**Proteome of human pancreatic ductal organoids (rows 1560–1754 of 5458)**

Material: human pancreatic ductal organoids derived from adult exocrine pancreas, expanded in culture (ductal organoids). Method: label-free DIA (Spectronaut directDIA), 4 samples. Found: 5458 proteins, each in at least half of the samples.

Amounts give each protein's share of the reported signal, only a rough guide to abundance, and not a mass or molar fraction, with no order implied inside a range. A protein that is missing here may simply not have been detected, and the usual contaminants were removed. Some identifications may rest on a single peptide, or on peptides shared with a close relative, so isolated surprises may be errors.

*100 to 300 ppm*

| gene | protein |
| --- | --- |
| ACTN2 | Alpha-actinin-2 |
| AP1M2 | AP-1 complex subunit mu-2 |
| ARHGAP17 | Rho GTPase-activating protein 17 |
| CDC5L | Cell division cycle 5-like protein |
| CHP1 | Calcineurin B homologous protein 1 |
| DCTN1 | Dynactin subunit 1 |
| DNAJC3 | DnaJ homolog subfamily C member 3 |
| EHD4 | EH domain-containing protein 4 |
| ELOVL1 | Very long chain fatty acid elongase 1 |
| ERGIC1 | Endoplasmic reticulum-Golgi intermediate compartment protein 1 |
| FUBP3 | Far upstream element-binding protein 3 |
| GALNT5 | Polypeptide N-acetylgalactosaminyltransferase 5 |
| GHITM | Growth hormone-inducible transmembrane protein |
| GOLM1 | Golgi membrane protein 1 |
| PAFAH1B1 | Platelet-activating factor acetylhydrolase IB subunit beta |
| PCNP | PEST proteolytic signal-containing nuclear protein |
| PPCS | Phosphopantothenate--cysteine ligase |
| SEC24A | Protein transport protein Sec24A |
| SF3A1 | Splicing factor 3A subunit 1 |

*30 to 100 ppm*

| gene | name |
| --- | --- |
| ABHD12 | Lysophosphatidylserine lipase ABHD12 |
| ACAD9 | Complex I assembly factor ACAD9, mitochondrial |
| ACADSB | Short/branched chain specific acyl-CoA dehydrogenase, mitochondrial |
| ACTR1B | Beta-centractin |
| ACY1 | Aminoacylase-1 |
| ADI1 | Acireductone dioxygenase |
| ALDH1L2 | Mitochondrial 10-formyltetrahydrofolate dehydrogenase |
| ALDH6A1 | Methylmalonate-semialdehyde/malonate-semialdehyde dehydrogenase [acylating], mitochondrial |
| AMPD2 | AMP deaminase 2 |
| ANP32B | Acidic leucine-rich nuclear phosphoprotein 32 family member B |
| ANP32E | Acidic leucine-rich nuclear phosphoprotein 32 family member E |
| AP3D1 | AP-3 complex subunit delta-1 |
| AQP5 | Aquaporin-5 |
| ATP6V1E1 | V-type proton ATPase subunit E 1 |
| ATXN7L3B | Ataxin-7-like protein 3B |
| B4GALT1 | Beta-1,4-galactosyltransferase 1 |
| BBS9 | Protein PTHB1 |
| BTF3L4 | Transcription factor BTF3 homolog 4 |
| CD151 | CD151 antigen |
| CHCHD1 | Small ribosomal subunit protein mS37 |
| CHD4 | Chromodomain-helicase-DNA-binding protein 4 |
| CHMP2A | Charged multivesicular body protein 2a |
| CIAO2B | Cytosolic iron-sulfur assembly component 2B |
| CIB1 | Calcium and integrin-binding protein 1 |
| CKAP5 | Cytoskeleton-associated protein 5 |
| CKB | Creatine kinase B-type |
| CLDN3 | Claudin-3 |
| CNN3 | Calponin-3 |
| CPSF6 | Cleavage and polyadenylation specificity factor subunit 6 |
| CRAT | Carnitine O-acetyltransferase |
| CREG1 | Protein CREG1 |
| CSNK1A1 | Casein kinase I isoform alpha |
| CTBP1 | C-terminal-binding protein 1 |
| CUTA | Protein CutA |
| CYFIP1 | Cytoplasmic FMR1-interacting protein 1 |
| DAP | Death-associated protein 1 |
| DDX18 | ATP-dependent RNA helicase DDX18 |
| DHRS1 | Dehydrogenase/reductase SDR family member 1 |
| DHRS7 | Dehydrogenase/reductase SDR family member 7 |
| DNAAF5 | Dynein axonemal assembly factor 5 |
| DNASE2 | Deoxyribonuclease-2-alpha |
| DRG1 | Developmentally-regulated GTP-binding protein 1 |
| DUT | Deoxyuridine 5'-triphosphate nucleotidohydrolase, mitochondrial |
| EDC4 | Enhancer of mRNA-decapping protein 4 |
| EIF3K | Eukaryotic translation initiation factor 3 subunit K |
| EIF4EBP1 | Eukaryotic translation initiation factor 4E-binding protein 1 |
| ELAPOR1 | Endosome/lysosome-associated apoptosis and autophagy regulator 1 |
| ENSA | Alpha-endosulfine |
| ERLIN1 | Erlin-1 |
| FAHD1 | Oxaloacetate tautomerase FAHD1, mitochondrial |
| FAM98B | Protein FAM98B |
| G3BP1 | Ras GTPase-activating protein-binding protein 1 |
| GALK2 | N-acetylgalactosamine kinase |
| GALNT2 | Polypeptide N-acetylgalactosaminyltransferase 2 |
| GALNT6 | Polypeptide N-acetylgalactosaminyltransferase 6 |
| GGH | Gamma-glutamyl hydrolase |
| GLRX5 | Glutaredoxin-related protein 5, mitochondrial |
| GNA11 | Guanine nucleotide-binding protein subunit alpha-11 |
| GNPAT | Dihydroxyacetone phosphate acyltransferase |
| GOLGA2 | Golgin subfamily A member 2 |
| GPHN | Gephyrin |
| GSPT1 | Eukaryotic peptide chain release factor GTP-binding subunit ERF3A |
| GTPBP4 | GTP-binding protein 4 |
| HMGB3 | High mobility group protein B3 |
| HMGCS1 | Hydroxymethylglutaryl-CoA synthase, cytoplasmic |
| HMOX2 | Heme oxygenase 2 |
| HOXC10 | Homeobox protein Hox-C10 |
| IGFBP2 | Insulin-like growth factor-binding protein 2 |
| IPO4 | Importin-4 |
| IPO7 | Importin-7 |
| ISOC1 | Isochorismatase domain-containing protein 1 |
| KRTCAP2 | Dolichyl-diphosphooligosaccharide--protein glycosyltransferase subunit KCP2 |
| LNPK | Endoplasmic reticulum junction formation protein lunapark |
| LSM6 | U6 snRNA-associated Sm-like protein LSm6 |
| LYPLA1 | Acyl-protein thioesterase 1 |
| MAPK15 | Mitogen-activated protein kinase 15 |
| MGLL | Monoglyceride lipase |
| MICOS13 | MICOS complex subunit MIC13 |
| MRPL11 | Large ribosomal subunit protein uL11m |
| MRPL23 | Large ribosomal subunit protein uL23m |
| MRPL37 | Large ribosomal subunit protein mL37 |
| MRPL45 | Large ribosomal subunit protein mL45 |
| MRPL58 | Large ribosomal subunit protein mL62 |
| MRPS16 | Small ribosomal subunit protein bS16m |
| MRPS18B | Small ribosomal subunit protein mS40 |
| MRPS2 | Small ribosomal subunit protein uS2m |
| MRPS28 | Small ribosomal subunit protein bS1m |
| MRRF | Ribosome-recycling factor, mitochondrial |
| MSMO1 | Methylsterol monooxygenase 1 |
| MT-CYB | Cytochrome b |
| MTA2 | Metastasis-associated protein MTA2 |
| MTREX | Exosome RNA helicase MTR4 |
| MVK | Mevalonate kinase |
| MYO5B | Unconventional myosin-Vb |
| NAA50 | N-alpha-acetyltransferase 50 |
| NAPG | Gamma-soluble NSF attachment protein |
| NBEAL2 | Neurobeachin-like protein 2 |
| NCAPH | Condensin complex subunit 2 |
| NDUFAB1 | Acyl carrier protein, mitochondrial |
| NECAP2 | Adaptin ear-binding coat-associated protein 2 |
| NIPSNAP2 | Protein NipSnap homolog 2 |
| NLRC5 | Protein NLRC5 |
| NME3 | Nucleoside diphosphate kinase 3 |
| NOP2 | 28S rRNA (cytosine(4447)-C(5))-methyltransferase |
| NPC2 | NPC intracellular cholesterol transporter 2 |
| NUP205 | Nuclear pore complex protein Nup205 |
| NUP210 | Nuclear pore membrane glycoprotein 210 |
| NUP54 | Nucleoporin p54 |
| OSTF1 | Osteoclast-stimulating factor 1 |
| PAIP1 | Polyadenylate-binding protein-interacting protein 1 |
| PCCA | Propionyl-CoA carboxylase alpha chain, mitochondrial |
| PFDN2 | Prefoldin subunit 2 |
| PHF5A | PHD finger-like domain-containing protein 5A |
| PLEKHA6 | Pleckstrin homology domain-containing family A member 6 |
| PMPCA | Mitochondrial-processing peptidase subunit alpha |
| POLR2C | DNA-directed RNA polymerase II subunit RPB3 |
| PPIC | Peptidyl-prolyl cis-trans isomerase C |
| PPP2R2A | Serine/threonine-protein phosphatase 2A 55 kDa regulatory subunit B alpha isoform |
| PRAF2 | PRA1 family protein 2 |
| PRPF6 | Pre-mRNA-processing factor 6 |
| PSMA6 | Proteasome subunit alpha type-6 |
| PSMB5 | Proteasome subunit beta type-5 |
| PSPC1 | Paraspeckle component 1 |
| PTGR1 | Prostaglandin reductase 1 |
| PTPA | Serine/threonine-protein phosphatase 2A activator |
| RAB25 | Ras-related protein Rab-25 |
| RABAC1 | Prenylated Rab acceptor protein 1 |
| RBM25 | RNA-binding protein 25 |
| RDH13 | Retinol dehydrogenase 13 |
| RECQL | ATP-dependent DNA helicase Q1 |
| RFC2 | Replication factor C subunit 2 |
| RPL37A | Large ribosomal subunit protein eL43 |
| RRP12 | RRP12-like protein |
| SCD | Stearoyl-CoA desaturase |
| SH3BGRL | Adapter SH3BGRL |
| SH3GLB1 | Endophilin-B1 |
| SIAE | Sialate O-acetylesterase |
| SLC1A4 | Neutral amino acid transporter A |
| SLC30A1 | Proton-coupled zinc antiporter SLC30A1 |
| SLC35E1 | Solute carrier family 35 member E1 |
| SLC4A4 | Electrogenic sodium bicarbonate cotransporter 1 |
| SMC1A | Structural maintenance of chromosomes protein 1A |
| SMS | Spermine synthase |
| SNRPB2 | U2 small nuclear ribonucleoprotein B'' |
| SNRPC | U1 small nuclear ribonucleoprotein C |
| SNX12 | Sorting nexin-12 |
| SNX2 | Sorting nexin-2 |
| SNX3 | Sorting nexin-3 |
| SNX6 | Sorting nexin-6 |
| STAT1 | Signal transducer and activator of transcription 1-alpha/beta |
| SUGT1 | Protein SGT1 homolog |
| TACSTD2 | Tumor-associated calcium signal transducer 2 |
| TBC1D24 | TBC1 domain family member 24 |
| TCEAL9 | Transcription elongation factor A protein-like 9 |
| TEX10 | Testis-expressed protein 10 |
| TGOLN2 | Trans-Golgi network integral membrane protein 2 |
| THEM6 | Protein THEM6 |
| TIMM21 | Mitochondrial import inner membrane translocase subunit Tim21 |
| TIMM50 | Mitochondrial import inner membrane translocase subunit TIM50 |
| TM9SF1 | Transmembrane 9 superfamily member 1 |
| TM9SF3 | Transmembrane 9 superfamily member 3 |
| TMEM165 | Putative divalent cation/proton antiporter TMEM165 |
| TMEM230 | Transmembrane protein 230 |
| TMEM87A | Transmembrane protein 87A |
| TNKS1BP1 | 182 kDa tankyrase-1-binding protein |
| TOP2A | DNA topoisomerase 2-alpha |
| TOR1AIP1 | Torsin-1A-interacting protein 1 |
| TPP2 | Tripeptidyl-peptidase 2 |
| TTC38 | Tetratricopeptide repeat protein 38 |
| UBA2 | SUMO-activating enzyme subunit 2 |
| UBA3 | NEDD8-activating enzyme E1 catalytic subunit |
| UBE2A | Ubiquitin-conjugating enzyme E2 A |
| UBXN4 | UBX domain-containing protein 4 |
| VAMP8 | Vesicle-associated membrane protein 8 |
| VTA1 | Vacuolar protein sorting-associated protein VTA1 homolog |
| VWA8 | von Willebrand factor A domain-containing protein 8 |